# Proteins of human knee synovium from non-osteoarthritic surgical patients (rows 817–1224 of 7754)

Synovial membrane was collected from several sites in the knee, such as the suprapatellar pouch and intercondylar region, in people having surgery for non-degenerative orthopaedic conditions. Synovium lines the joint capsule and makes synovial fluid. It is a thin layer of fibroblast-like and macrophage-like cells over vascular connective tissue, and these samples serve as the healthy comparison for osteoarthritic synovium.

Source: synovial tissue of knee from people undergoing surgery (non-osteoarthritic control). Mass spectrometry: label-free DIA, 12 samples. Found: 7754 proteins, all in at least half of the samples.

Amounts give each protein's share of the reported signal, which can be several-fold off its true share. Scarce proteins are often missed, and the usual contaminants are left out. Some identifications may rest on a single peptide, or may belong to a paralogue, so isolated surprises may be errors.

| Gene | Description | Share (ppm) | Detected in |
| --- | --- | --- | --- |
| F2 | Prothrombin | 210 | 12/12 |
| DDT | D-dopachrome decarboxylase | 210 | 12/12 |
| LCP1 | Plastin-2 | 210 | 12/12 |
| FCGRT | IgG receptor FcRn large subunit p51 | 210 | 12/12 |
| PPP1CB | Serine/threonine-protein phosphatase PP1-beta catalytic subunit | 210 | 12/12 |
| PRKAR2A | cAMP-dependent protein kinase type II-alpha regulatory subunit | 210 | 12/12 |
| SH3BGRL3 | SH3 domain-binding glutamic acid-rich-like protein 3 | 210 | 12/12 |
| ACTR1A | Alpha-centractin | 210 | 12/12 |
| PRKCSH | Glucosidase 2 subunit beta | 210 | 12/12 |
| MAPK3 | Mitogen-activated protein kinase 3 | 210 | 12/12 |
| CPNE3 | Copine-3 | 210 | 12/12 |
| ATP2A2 | Sarcoplasmic/endoplasmic reticulum calcium ATPase 2 | 210 | 12/12 |
| LRPAP1 | Alpha-2-macroglobulin receptor-associated protein | 210 | 12/12 |
| DCTN3 | Dynactin subunit 3 | 210 | 12/12 |
| PAFAH1B2 | Platelet-activating factor acetylhydrolase IB subunit alpha2 | 210 | 12/12 |
| GSTO1 | Glutathione S-transferase omega-1 | 210 | 12/12 |
| ACO1 | Cytoplasmic aconitate hydratase | 210 | 12/12 |
| AP2A1 | AP-2 complex subunit alpha-1 | 210 | 12/12 |
| HSPA9 | Stress-70 protein, mitochondrial | 200 | 12/12 |
| CYB5A | Cytochrome b5 | 200 | 11/12 |
| ARHGDIB | Rho GDP-dissociation inhibitor 2 | 200 | 12/12 |
| SEPTIN7 | Septin-7 | 200 | 12/12 |
| SERPINA4 | Kallistatin | 200 | 12/12 |
| PACSIN2 | Protein kinase C and casein kinase substrate in neurons protein 2 | 200 | 12/12 |
| KPNB1 | Importin subunit beta-1 | 200 | 12/12 |
| NARS1 | Asparagine--tRNA ligase, cytoplasmic | 200 | 12/12 |
| DLAT | Dihydrolipoyllysine-residue acetyltransferase component of pyruvate dehydrogenase complex, mitochondrial | 200 | 12/12 |
| PICALM | Phosphatidylinositol-binding clathrin assembly protein | 200 | 12/12 |
| EEF1D | Elongation factor 1-delta | 200 | 12/12 |
| PHGDH | D-3-phosphoglycerate dehydrogenase | 200 | 12/12 |
| PYGB | Glycogen phosphorylase, brain form | 200 | 12/12 |
| HPRT1 | Hypoxanthine-guanine phosphoribosyltransferase | 200 | 12/12 |
| CTSS | Cathepsin S | 200 | 12/12 |
| HNRNPH1 | Heterogeneous nuclear ribonucleoprotein H | 200 | 12/12 |
| CFD | Complement factor D | 200 | 12/12 |
| ATP2B4 | Plasma membrane calcium-transporting ATPase 4 | 200 | 12/12 |
| ISLR | Immunoglobulin superfamily containing leucine-rich repeat protein | 200 | 12/12 |
| IGHV3-15 | Immunoglobulin heavy variable 3-15 | 200 | 12/12 |
| MIF | Macrophage migration inhibitory factor | 200 | 12/12 |
| COL1A2 | Collagen alpha-2(I) chain | 200 | 12/12 |
| ST13 | Hsc70-interacting protein | 200 | 12/12 |
| POSTN | Periostin | 200 | 12/12 |
| ATP5MK | ATP synthase F(0) complex subunit k, mitochondrial | 200 | 12/12 |
| MRC2 | C-type mannose receptor 2 | 200 | 12/12 |
| ILF2 | Interleukin enhancer-binding factor 2 | 200 | 12/12 |
| IGKV2-24/IGKV2D-24 | Immunoglobulin kappa variable 2-24 | 200 | 12/12 |
| PTMA | Prothymosin alpha | 200 | 12/12 |
| ACTG1 | Actin, cytoplasmic 2 | 200 | 12/12 |
| MYADM | Myeloid-associated differentiation marker | 200 | 12/12 |
| MRPS15 | Small ribosomal subunit protein uS15m | 190 | 12/12 |
| PGM2 | Phosphopentomutase | 190 | 12/12 |
| LMAN1 | Protein ERGIC-53 | 190 | 12/12 |
| RBMX | RNA-binding motif protein, X chromosome | 190 | 12/12 |
| AFM | Afamin | 190 | 12/12 |
| NEDD8 | Ubiquitin-like protein NEDD8 | 190 | 12/12 |
| CAMK1D | Calcium/calmodulin-dependent protein kinase type 1D | 190 | 12/12 |
| C8A | Complement component C8 alpha chain | 190 | 12/12 |
| UQCRFS1 | Cytochrome b-c1 complex subunit Rieske, mitochondrial | 190 | 12/12 |
| RTCB | RNA-splicing ligase RtcB homolog | 190 | 12/12 |
| FAU | Ubiquitin-like FUBI-ribosomal protein eS30 fusion protein | 190 | 12/12 |
| CDH13 | Cadherin-13 | 190 | 12/12 |
| PON1 | Serum paraoxonase/arylesterase 1 | 190 | 12/12 |
| C1R | Complement C1r subcomponent | 190 | 12/12 |
| HTRA1 | Serine protease HTRA1 | 190 | 12/12 |
| RPS27 | Small ribosomal subunit protein eS27 | 190 | 12/12 |
| CLEC3B | Tetranectin | 190 | 12/12 |
| PLIN3 | Perilipin-3 | 190 | 12/12 |
| SEPTIN11 | Septin-11 | 190 | 12/12 |
| NDUFV1 | NADH dehydrogenase [ubiquinone] flavoprotein 1, mitochondrial | 190 | 12/12 |
| CLIC2 | Chloride intracellular channel protein 2 | 190 | 12/12 |
| TMED5 | Transmembrane emp24 domain-containing protein 5 | 190 | 12/12 |
| VAPA | Vesicle-associated membrane protein-associated protein A | 190 | 12/12 |
| TECR | Very-long-chain enoyl-CoA reductase | 190 | 12/12 |
| GRHPR | Glyoxylate reductase/hydroxypyruvate reductase | 190 | 12/12 |
| PCBP2 | Poly(rC)-binding protein 2 | 190 | 12/12 |
| SBDS | Ribosome maturation protein SBDS | 190 | 12/12 |
| VPS26A | Vacuolar protein sorting-associated protein 26A | 190 | 12/12 |
| DPT | Dermatopontin | 190 | 12/12 |
| AP1B1 | AP-1 complex subunit beta-1 | 190 | 12/12 |
| RAC2 | Ras-related C3 botulinum toxin substrate 2 | 190 | 12/12 |
| SRI | Sorcin | 190 | 12/12 |
| FLNB | Filamin-B | 190 | 12/12 |
| SNRPD3 | Small nuclear ribonucleoprotein Sm D3 | 190 | 12/12 |
| CLIC4 | Chloride intracellular channel protein 4 | 190 | 12/12 |
| IGHV4-4 | Immunoglobulin heavy variable 4-4 | 190 | 12/12 |
| PDCD6IP | Programmed cell death 6-interacting protein | 190 | 12/12 |
| ADD1 | Alpha-adducin | 190 | 12/12 |
| SDHD | Succinate dehydrogenase [ubiquinone] cytochrome b small subunit, mitochondrial | 190 | 12/12 |
| MGLL | Monoglyceride lipase | 190 | 12/12 |
| LYRM9 | LYR motif-containing protein 9 | 190 | 7/12 |
| PTGES3 | Prostaglandin E synthase 3 | 190 | 12/12 |
| HBG1 | Hemoglobin subunit gamma-1 | 180 | 12/12 |
| RPLP0 | Large ribosomal subunit protein uL10 | 180 | 12/12 |
| CAND1 | Cullin-associated NEDD8-dissociated protein 1 | 180 | 12/12 |
| FLNC | Filamin-C | 180 | 12/12 |
| IGKV2-30 | Immunoglobulin kappa variable 2-30 | 180 | 12/12 |
| CKB | Creatine kinase B-type | 180 | 12/12 |
| PSMD13 | 26S proteasome non-ATPase regulatory subunit 13 | 180 | 12/12 |
| MATN2 | Matrilin-2 | 180 | 12/12 |
| NDUFA9 | NADH dehydrogenase [ubiquinone] 1 alpha subcomplex subunit 9, mitochondrial | 180 | 12/12 |
| EPB41L2 | Band 4.1-like protein 2 | 180 | 12/12 |
| MRPS16 | Small ribosomal subunit protein bS16m | 180 | 12/12 |
| AP2A2 | AP-2 complex subunit alpha-2 | 180 | 12/12 |
| NAMPT | Nicotinamide phosphoribosyltransferase | 180 | 12/12 |
| FABP5 | Fatty acid-binding protein 5 | 180 | 12/12 |
| GATD3 | Glutamine amidotransferase-like class 1 domain-containing protein 3, mitochondrial | 180 | 12/12 |
| SEC11A | Signal peptidase complex catalytic subunit SEC11A | 180 | 12/12 |
| ATP5PD | ATP synthase peripheral stalk subunit d, mitochondrial | 180 | 12/12 |
| CD200 | OX-2 membrane glycoprotein | 180 | 11/12 |
| RPL23A | Large ribosomal subunit protein uL23 | 180 | 12/12 |
| U2AF1 | Splicing factor U2AF 35 kDa subunit | 180 | 12/12 |
| HSD17B12 | Very-long-chain 3-oxoacyl-CoA reductase | 180 | 12/12 |
| HSPE1 | 10 kDa heat shock protein, mitochondrial | 180 | 12/12 |
| RAB8A | Ras-related protein Rab-8A | 180 | 12/12 |
| TRAM1 | Translocating chain-associated membrane protein 1 | 180 | 12/12 |
| IGHV3-64D | Immunoglobulin heavy variable 3-64D | 180 | 12/12 |
| SLC25A20 | Mitochondrial carnitine/acylcarnitine carrier protein | 180 | 12/12 |
| GALM | Galactose mutarotase | 180 | 12/12 |
| HDLBP | Vigilin | 180 | 12/12 |
| RRBP1 | Ribosome-binding protein 1 | 180 | 12/12 |
| ARL3 | ADP-ribosylation factor-like protein 3 | 180 | 12/12 |
| H1-10 | Histone H1.10 | 180 | 12/12 |
| COL18A1 | Collagen alpha-1(XVIII) chain | 180 | 12/12 |
| PSMB4 | Proteasome subunit beta type-4 | 180 | 12/12 |
| SDHA | Succinate dehydrogenase [ubiquinone] flavoprotein subunit, mitochondrial | 180 | 12/12 |
| TNNI2 | Troponin I, fast skeletal muscle | 180 | 11/12 |
| GABARAPL1 | Gamma-aminobutyric acid receptor-associated protein-like 1 | 180 | 12/12 |
| XRCC6 | X-ray repair cross-complementing protein 6 | 180 | 12/12 |
| FSTL1 | Follistatin-related protein 1 | 180 | 12/12 |
| ARCN1 | Coatomer subunit delta | 180 | 12/12 |
| CFHR1 | Complement factor H-related protein 1 | 180 | 12/12 |
| WASF2 | Actin-binding protein WASF2 | 180 | 12/12 |
| GLOD4 | Glyoxalase domain-containing protein 4 | 180 | 12/12 |
| LAMTOR5 | Ragulator complex protein LAMTOR5 | 170 | 12/12 |
| PDIA4 | Protein disulfide-isomerase A4 | 170 | 12/12 |
| F10 | Coagulation factor X | 170 | 12/12 |
| SLC2A1 | Solute carrier family 2, facilitated glucose transporter member 1 | 170 | 12/12 |
| COPA | Coatomer subunit alpha | 170 | 12/12 |
| HMGCL | Hydroxymethylglutaryl-CoA lyase, mitochondrial | 170 | 12/12 |
| COL12A1 | Collagen alpha-1(XII) chain | 170 | 12/12 |
| EIF4A2 | Eukaryotic initiation factor 4A-II | 170 | 12/12 |
| MYDGF | Myeloid-derived growth factor | 170 | 12/12 |
| OMD | Osteomodulin | 170 | 12/12 |
| TMEM179B | Transmembrane protein 179B | 170 | 12/12 |
| STX12 | Syntaxin-12 | 170 | 12/12 |
| ERLIN2 | Erlin-2 | 170 | 12/12 |
| MESD | LRP chaperone MESD | 170 | 12/12 |
| CNDP2 | Cytosolic non-specific dipeptidase | 170 | 12/12 |
| U2AF2 | Splicing factor U2AF 65 kDa subunit | 170 | 12/12 |
| ATP1A1 | Sodium/potassium-transporting ATPase subunit alpha-1 | 170 | 12/12 |
| HDAC2 | Histone deacetylase 2 | 170 | 12/12 |
| IGLV3-25 | Immunoglobulin lambda variable 3-25 | 170 | 12/12 |
| CRYL1 | Lambda-crystallin homolog | 170 | 12/12 |
| CYB5B | Cytochrome b5 type B | 170 | 12/12 |
| FASN | Fatty acid synthase | 170 | 12/12 |
| RECQL | ATP-dependent DNA helicase Q1 | 170 | 12/12 |
| CPM | Carboxypeptidase M | 170 | 12/12 |
| CTTN | Src substrate cortactin | 170 | 12/12 |
| SRSF2 | Serine/arginine-rich splicing factor 2 | 170 | 12/12 |
| RAB14 | Ras-related protein Rab-14 | 170 | 12/12 |
| SFRP1 | Secreted frizzled-related protein 1 | 170 | 12/12 |
| MSR1 | Macrophage scavenger receptor types I and II | 170 | 12/12 |
| SYPL1 | Synaptophysin-like protein 1 | 170 | 12/12 |
| ERGIC1 | Endoplasmic reticulum-Golgi intermediate compartment protein 1 | 170 | 12/12 |
| IKBIP | Inhibitor of nuclear factor kappa-B kinase-interacting protein | 170 | 12/12 |
| MCTS1 | Malignant T-cell-amplified sequence 1 | 170 | 12/12 |
| ESYT2 | Extended synaptotagmin-2 | 170 | 12/12 |
| PGRMC1 | Membrane-associated progesterone receptor component 1 | 170 | 12/12 |
| MMP2 | 72 kDa type IV collagenase | 170 | 12/12 |
| GRB2 | Growth factor receptor-bound protein 2 | 170 | 12/12 |
| HSPB6 | Heat shock protein beta-6 | 170 | 12/12 |
| CAPNS1 | Calpain small subunit 1 | 160 | 12/12 |
| IGHV3-30/IGHV3-30-5 | Immunoglobulin heavy variable 3-30 | 160 | 12/12 |
| EZR | Ezrin | 160 | 12/12 |
| LAMB1 | Laminin subunit beta-1 | 160 | 12/12 |
| ANKRD29 | Ankyrin repeat domain-containing protein 29 | 160 | 9/12 |
| FPR3 | N-formyl peptide receptor 3 | 160 | 11/12 |
| PCOLCE | Procollagen C-endopeptidase enhancer 1 | 160 | 12/12 |
| IGLV8-61 | Immunoglobulin lambda variable 8-61 | 160 | 11/12 |
| ENO3 | Beta-enolase | 160 | 12/12 |
| SNX3 | Sorting nexin-3 | 160 | 12/12 |
| SYNGR2 | Synaptogyrin-2 | 160 | 12/12 |
| HSD17B11 | Estradiol 17-beta-dehydrogenase 11 | 160 | 12/12 |
| BSG | Basigin | 160 | 12/12 |
| KCTD3 | BTB/POZ domain-containing protein KCTD3 | 160 | 8/12 |
| STAT3 | Signal transducer and activator of transcription 3 | 160 | 12/12 |
| PDHB | Pyruvate dehydrogenase E1 component subunit beta, mitochondrial | 160 | 12/12 |
| PNISR | Arginine/serine-rich protein PNISR | 160 | 10/12 |
| FAM98B | Protein FAM98B | 160 | 12/12 |
| RBBP9 | Serine hydrolase RBBP9 | 160 | 12/12 |
| ATP5MF | ATP synthase F(0) complex subunit f, mitochondrial | 160 | 12/12 |
| HNRNPL | Heterogeneous nuclear ribonucleoprotein L | 160 | 12/12 |
| STRAP | Serine-threonine kinase receptor-associated protein | 160 | 12/12 |
| SH3BGRL | Adapter SH3BGRL | 160 | 12/12 |
| ETFA | Electron transfer flavoprotein subunit alpha, mitochondrial | 160 | 12/12 |
| NUTF2 | Nuclear transport factor 2 | 160 | 12/12 |
| LMNB1 | Lamin-B1 | 160 | 12/12 |
| ARPC3 | Actin-related protein 2/3 complex subunit 3 | 160 | 12/12 |
| LAMC1 | Laminin subunit gamma-1 | 160 | 12/12 |
| SNX1 | Sorting nexin-1 | 160 | 12/12 |
| RAD23B | UV excision repair protein RAD23 homolog B | 160 | 12/12 |
| CDC37 | Hsp90 co-chaperone Cdc37 | 160 | 12/12 |
| ATP6V0C | V-type proton ATPase 16 kDa proteolipid subunit c | 160 | 12/12 |
| NDUFS1 | NADH-ubiquinone oxidoreductase 75 kDa subunit, mitochondrial | 160 | 12/12 |
| SLC1A1 | Excitatory amino acid transporter 3 | 160 | 6/12 |
| SH3GL1 | Endophilin-A2 | 160 | 12/12 |
| TUBAL3 | Tubulin alpha chain-like 3 | 160 | 12/12 |
| MAP1LC3B2/MAP1LC3B | Microtubule-associated protein 1 light chain 3 beta 2 | 160 | 12/12 |
| SARS1 | Serine--tRNA ligase, cytoplasmic | 160 | 12/12 |
| SET | Protein SET | 160 | 12/12 |
| VWF | von Willebrand factor | 160 | 12/12 |
| HINT1 | Adenosine 5'-monophosphoramidase HINT1 | 160 | 12/12 |
| RPSA | Small ribosomal subunit protein uS2 | 160 | 12/12 |
| APOH | Beta-2-glycoprotein 1 | 160 | 12/12 |
| CASQ2 | Calsequestrin-2 | 160 | 9/12 |
| STX7 | Syntaxin-7 | 160 | 12/12 |
| G6PD | Glucose-6-phosphate 1-dehydrogenase | 160 | 12/12 |
| IGLV2-18 | Immunoglobulin lambda variable 2-18 | 160 | 12/12 |
| CAPN1 | Calpain-1 catalytic subunit | 160 | 12/12 |
| TPD52L2 | Tumor protein D54 | 160 | 12/12 |
| ITIH4 | Inter-alpha-trypsin inhibitor heavy chain H4 | 160 | 12/12 |
| MTCH2 | Mitochondrial carrier homolog 2 | 160 | 12/12 |
| CES1 | Liver carboxylesterase 1 | 160 | 12/12 |
| RHOA | Transforming protein RhoA | 160 | 12/12 |
| RRAGA | Ras-related GTP-binding protein A | 160 | 12/12 |
| LMBRD1 | Lysosomal cobalamin transport escort protein LMBD1 | 160 | 12/12 |
| MAGOH | Protein mago nashi homolog | 160 | 12/12 |
| AMBP | Protein AMBP | 160 | 12/12 |
| GYG1 | Glycogenin-1 | 160 | 12/12 |
| IGFBP6 | Insulin-like growth factor-binding protein 6 | 160 | 12/12 |
| SEPTIN8 | Septin-8 | 160 | 12/12 |
| EHD1 | EH domain-containing protein 1 | 160 | 12/12 |
| TMSB4X | Thymosin beta-4 | 160 | 12/12 |
| PITPNB | Phosphatidylinositol transfer protein beta isoform | 150 | 12/12 |
| SPON1 | Spondin-1 | 150 | 12/12 |
| MYL11 | Myosin regulatory light chain 11 | 150 | 8/12 |
| COX6C | Cytochrome c oxidase subunit 6C | 150 | 12/12 |
| MYO1D | Unconventional myosin-Id | 150 | 12/12 |
| PFKL | ATP-dependent 6-phosphofructokinase, liver type | 150 | 12/12 |
| COLEC12 | Collectin-12 | 150 | 12/12 |
| MCAM | Cell surface glycoprotein MUC18 | 150 | 12/12 |
| C8G | Complement component C8 gamma chain | 150 | 12/12 |
| ITGB2 | Integrin beta-2 | 150 | 12/12 |
| FAM177A1 | Protein FAM177A1 | 150 | 12/12 |
| SRSF1 | Serine/arginine-rich splicing factor 1 | 150 | 12/12 |
| APEX1 | DNA repair nuclease/redox regulator APEX1 | 150 | 12/12 |
| MTHFD1 | C-1-tetrahydrofolate synthase, cytoplasmic | 150 | 12/12 |
| ATP1B3 | Sodium/potassium-transporting ATPase subunit beta-3 | 150 | 12/12 |
| MT-CYB | Cytochrome b | 150 | 11/12 |
| CBX3 | Chromobox protein homolog 3 | 150 | 12/12 |
| ASAH1 | Acid ceramidase | 150 | 12/12 |
| RPS17 | Small ribosomal subunit protein eS17 | 150 | 12/12 |
| C2 | Complement C2 | 150 | 12/12 |
| ITGA5 | Integrin alpha-5 | 150 | 12/12 |
| CALD1 | Caldesmon | 150 | 12/12 |
| PSMD12 | 26S proteasome non-ATPase regulatory subunit 12 | 150 | 12/12 |
| TINAGL1 | Tubulointerstitial nephritis antigen-like | 150 | 12/12 |
| NDUFS5 | NADH dehydrogenase [ubiquinone] iron-sulfur protein 5 | 150 | 12/12 |
| AARS1 | Alanine--tRNA ligase, cytoplasmic | 150 | 12/12 |
| ERO1A | ERO1-like protein alpha | 150 | 12/12 |
| ALG8 | Dolichyl pyrophosphate Glc1Man9GlcNAc2 alpha-1,3-glucosyltransferase | 150 | 12/12 |
| PPP3CA | Protein phosphatase 3 catalytic subunit alpha | 150 | 12/12 |
| RNPEP | Aminopeptidase B | 150 | 12/12 |
| FXYD1 | Phospholemman | 150 | 12/12 |
| NID1 | Nidogen-1 | 150 | 12/12 |
| IFI16 | Gamma-interferon-inducible protein 16 | 150 | 12/12 |
| EIF4E | Eukaryotic translation initiation factor 4E | 150 | 12/12 |
| FAM180B | Protein FAM180B | 150 | 12/12 |
| HLA-A | HLA class I histocompatibility antigen, A alpha chain | 150 | 12/12 |
| RHOG | Rho-related GTP-binding protein RhoG | 150 | 12/12 |
| IMMT | MICOS complex subunit MIC60 | 150 | 12/12 |
| VAMP3 | Vesicle-associated membrane protein 3 | 150 | 12/12 |
| BCAP29 | B-cell receptor-associated protein 29 | 150 | 12/12 |
| TWF1 | Twinfilin-1 | 150 | 12/12 |
| HARS2 | Histidine--tRNA ligase, mitochondrial | 150 | 12/12 |
| MAP4 | Microtubule-associated protein 4 | 150 | 12/12 |
| MYBPC1 | Myosin-binding protein C, slow-type | 150 | 10/12 |
| ISOC2 | Isochorismatase domain-containing protein 2 | 150 | 12/12 |
| CD99 | CD99 antigen | 150 | 12/12 |
| ITGA1 | Integrin alpha-1 | 150 | 12/12 |
| AIMP2 | Aminoacyl tRNA synthase complex-interacting multifunctional protein 2 | 150 | 12/12 |
| C1S | Complement C1s subcomponent | 150 | 12/12 |
| GET3 | ATPase GET3 | 150 | 12/12 |
| FRZB | Secreted frizzled-related protein 3 | 150 | 11/12 |
| PTPA | Serine/threonine-protein phosphatase 2A activator | 150 | 12/12 |
| SDCBP | Syntenin-1 | 150 | 12/12 |
| ACOT1 | Acyl-coenzyme A thioesterase 1 | 150 | 12/12 |
| THBS1 | Thrombospondin-1 | 150 | 12/12 |
| SEC23A | Protein transport protein Sec23A | 150 | 12/12 |
| DDX1 | ATP-dependent RNA helicase DDX1 | 150 | 12/12 |
| ARR3 | Arrestin-C | 150 | 11/12 |
| ACP1 | Low molecular weight phosphotyrosine protein phosphatase | 150 | 12/12 |
| GDI1 | Rab GDP dissociation inhibitor alpha | 140 | 12/12 |
| ELAVL1 | ELAV-like protein 1 | 140 | 12/12 |
| DYNC1I2 | Cytoplasmic dynein 1 intermediate chain 2 | 140 | 12/12 |
| TRIR | Telomerase RNA component interacting RNase | 140 | 8/12 |
| TMEM109 | Voltage-gated monoatomic cation channel TMEM109 | 140 | 12/12 |
| PSMC6 | 26S proteasome regulatory subunit 10B | 140 | 12/12 |
| HNRNPUL2 | Heterogeneous nuclear ribonucleoprotein U-like protein 2 | 140 | 12/12 |
| ADD3 | Gamma-adducin | 140 | 12/12 |
| NPTN | Neuroplastin | 140 | 12/12 |
| LSM5 | U6 snRNA-associated Sm-like protein LSm5 | 140 | 12/12 |
| DCTN6 | Dynactin subunit 6 | 140 | 12/12 |
| ME1 | NADP-dependent malic enzyme | 140 | 12/12 |
| AP1M1 | AP-1 complex subunit mu-1 | 140 | 12/12 |
| ANGPTL2 | Angiopoietin-related protein 2 | 140 | 12/12 |
| SSB | Lupus La protein | 140 | 12/12 |
| UCHL1 | Ubiquitin carboxyl-terminal hydrolase isozyme L1 | 140 | 12/12 |
| AZGP1 | Zinc-alpha-2-glycoprotein | 140 | 12/12 |
| PSMC2 | 26S proteasome regulatory subunit 7 | 140 | 12/12 |
| FBXL20 | F-box/LRR-repeat protein 20 | 140 | 12/12 |
| SPR | Sepiapterin reductase | 140 | 12/12 |
| PLEKHO2 | Pleckstrin homology domain-containing family O member 2 | 140 | 12/12 |
| HIBADH | 3-hydroxyisobutyrate dehydrogenase, mitochondrial | 140 | 12/12 |
| SNRPE | Small nuclear ribonucleoprotein E | 140 | 12/12 |
| HNRNPD | Heterogeneous nuclear ribonucleoprotein D0 | 140 | 12/12 |
| MYH10 | Myosin-10 | 140 | 12/12 |
| SURF4 | Surfeit locus protein 4 | 140 | 12/12 |
| HNRNPAB | Heterogeneous nuclear ribonucleoprotein A/B | 140 | 12/12 |
| PSMA2 | Proteasome subunit alpha type-2 | 140 | 12/12 |
| CARD16 | Caspase recruitment domain-containing protein 16 | 140 | 6/12 |
| VTA1 | Vacuolar protein sorting-associated protein VTA1 homolog | 140 | 12/12 |
| SCAMP4 | Secretory carrier-associated membrane protein 4 | 140 | 12/12 |
| HNRNPR | Heterogeneous nuclear ribonucleoprotein R | 140 | 12/12 |
| CPQ | Carboxypeptidase Q | 140 | 12/12 |
| ALDH7A1 | Alpha-aminoadipic semialdehyde dehydrogenase | 140 | 12/12 |
| CYRIB | CYFIP-related Rac1 interactor B | 140 | 12/12 |
| ECI1 | Enoyl-CoA delta isomerase 1, mitochondrial | 140 | 12/12 |
| ECHDC1 | Ethylmalonyl-CoA decarboxylase | 140 | 12/12 |
| CD151 | CD151 antigen | 140 | 12/12 |
| IGHV3-73 | Immunoglobulin heavy variable 3-73 | 140 | 12/12 |
| DDX5 | Probable ATP-dependent RNA helicase DDX5 | 140 | 12/12 |
| FUS | RNA-binding protein FUS | 140 | 12/12 |
| GOSR2 | Golgi SNAP receptor complex member 2 | 140 | 12/12 |
| CDIPT | CDP-diacylglycerol--inositol 3-phosphatidyltransferase | 140 | 12/12 |
| PPP2R2A | Serine/threonine-protein phosphatase 2A 55 kDa regulatory subunit B alpha isoform | 140 | 12/12 |
| SNCG | Gamma-synuclein | 140 | 12/12 |
| HYOU1 | Hypoxia up-regulated protein 1 | 140 | 12/12 |
| SLC35A4 | SLC35A4 upstream open reading frame protein | 140 | 12/12 |
| UBE2V2 | Ubiquitin-conjugating enzyme E2 variant 2 | 140 | 12/12 |
| PITPNA | Phosphatidylinositol transfer protein alpha isoform | 140 | 12/12 |
| FKBP11 | Peptidyl-prolyl cis-trans isomerase FKBP11 | 140 | 12/12 |
| CRYZ | Quinone oxidoreductase | 130 | 12/12 |
| VBP1 | Prefoldin subunit 3 | 130 | 12/12 |
| TMEM14C | Transmembrane protein 14C | 130 | 12/12 |
| OGDH | 2-oxoglutarate dehydrogenase complex component E1 | 130 | 12/12 |
| FOLR2 | Folate receptor beta | 130 | 12/12 |
| CBX1 | Chromobox protein homolog 1 | 130 | 12/12 |
| CCT7 | T-complex protein 1 subunit eta | 130 | 12/12 |
| LSM6 | U6 snRNA-associated Sm-like protein LSm6 | 130 | 12/12 |
| SERPINB7 | Serpin B7 | 130 | 10/12 |
| ME2 | NAD-dependent malic enzyme, mitochondrial | 130 | 12/12 |
| HDGFL3 | Hepatoma-derived growth factor-related protein 3 | 130 | 12/12 |
| F12 | Coagulation factor XII | 130 | 12/12 |
| CCT4 | T-complex protein 1 subunit delta | 130 | 12/12 |
| ANG | Angiogenin | 130 | 12/12 |
| CD74 | HLA class II histocompatibility antigen gamma chain | 130 | 12/12 |
| OXCT1 | Succinyl-CoA:3-ketoacid coenzyme A transferase 1, mitochondrial | 130 | 12/12 |
| PYGM | Glycogen phosphorylase, muscle form | 130 | 12/12 |
| ACADS | Short-chain specific acyl-CoA dehydrogenase, mitochondrial | 130 | 12/12 |
| EIF3E | Eukaryotic translation initiation factor 3 subunit E | 130 | 12/12 |
| ALDOC | Fructose-bisphosphate aldolase C | 130 | 12/12 |
| UQCRC1 | Cytochrome b-c1 complex subunit 1, mitochondrial | 130 | 12/12 |
| SERPINA5 | Plasma serine protease inhibitor | 130 | 12/12 |
| CORO1A | Coronin-1A | 130 | 12/12 |
| VIT | Vitrin | 130 | 12/12 |
| PSMB3 | Proteasome subunit beta type-3 | 130 | 12/12 |
| PCOLCE2 | Procollagen C-endopeptidase enhancer 2 | 130 | 12/12 |
| DDB1 | DNA damage-binding protein 1 | 130 | 12/12 |
| XYLB | Xylulose kinase | 130 | 12/12 |
| CRELD1 | Protein disulfide isomerase CRELD1 | 130 | 12/12 |
| ENPP1 | Ectonucleotide pyrophosphatase/phosphodiesterase family member 1 | 130 | 12/12 |
| PSMD11 | 26S proteasome non-ATPase regulatory subunit 11 | 130 | 12/12 |
| NONO | Non-POU domain-containing octamer-binding protein | 130 | 12/12 |
| SAA4 | Serum amyloid A-4 protein | 130 | 12/12 |
| ALDH3A2 | Aldehyde dehydrogenase family 3 member A2 | 130 | 12/12 |
| COPG1 | Coatomer subunit gamma-1 | 130 | 12/12 |
| EIF2S3 | Eukaryotic translation initiation factor 2 subunit 3 | 130 | 12/12 |
| PSMA1 | Proteasome subunit alpha type-1 | 130 | 12/12 |
| EEA1 | Early endosome antigen 1 | 130 | 12/12 |
| PAFAH1B1 | Platelet-activating factor acetylhydrolase IB subunit beta | 130 | 12/12 |
| PLD3 | 5'-3' exonuclease PLD3 | 130 | 12/12 |
| PDE4D | 3',5'-cyclic-AMP phosphodiesterase 4D | 130 | 8/12 |
| FAH | Fumarylacetoacetase | 130 | 12/12 |
| MRPS11 | Small ribosomal subunit protein uS11m | 130 | 12/12 |
| TIMP3 | Metalloproteinase inhibitor 3 | 130 | 12/12 |
| ADK | Adenosine kinase | 130 | 12/12 |
| PSMD7 | 26S proteasome non-ATPase regulatory subunit 7 | 130 | 12/12 |
| PLVAP | Plasmalemma vesicle-associated protein | 130 | 12/12 |
| PHF5A | PHD finger-like domain-containing protein 5A | 130 | 12/12 |
| PRKAR1A | cAMP-dependent protein kinase type I-alpha regulatory subunit | 130 | 12/12 |
| SNTB2 | Beta-2-syntrophin | 130 | 12/12 |
| PPP1CA | Serine/threonine-protein phosphatase PP1-alpha catalytic subunit | 130 | 12/12 |
| NDUFA12 | NADH dehydrogenase [ubiquinone] 1 alpha subcomplex subunit 12 | 130 | 12/12 |
| TXNL1 | Thioredoxin-like protein 1 | 130 | 12/12 |
| CYC1 | Cytochrome c1, heme protein, mitochondrial | 130 | 12/12 |
| VPS29 | Vacuolar protein sorting-associated protein 29 | 130 | 12/12 |
| HNRNPH3 | Heterogeneous nuclear ribonucleoprotein H3 | 130 | 12/12 |
| SUN1 | SUN domain-containing protein 1 | 130 | 12/12 |
| EIF3L | Eukaryotic translation initiation factor 3 subunit L | 130 | 12/12 |
| CYB5R1 | NADH-cytochrome b5 reductase 1 | 130 | 12/12 |
| ERP29 | Endoplasmic reticulum resident protein 29 | 130 | 12/12 |
| LYVE1 | Lymphatic vessel endothelial hyaluronic acid receptor 1 | 130 | 12/12 |
| C11orf98 | Uncharacterized protein C11orf98 | 130 | 10/12 |
| FAP | Prolyl endopeptidase FAP | 130 | 12/12 |
| HM13 | Signal peptide peptidase | 130 | 12/12 |
| CLEC14A | C-type lectin domain family 14 member A | 130 | 8/12 |
| GOLT1B | Vesicle transport protein GOT1B | 130 | 12/12 |